**Maleimide**

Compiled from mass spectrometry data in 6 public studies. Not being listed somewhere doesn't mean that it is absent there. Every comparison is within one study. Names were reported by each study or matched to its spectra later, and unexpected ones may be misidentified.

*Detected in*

- feces (Homo sapiens); 2 studies
- pancreas (Homo sapiens); 1 study
- urine (Homo sapiens); 1 study
- kidney cortex (Mus musculus); 1 study
- liver (Mus musculus); 1 study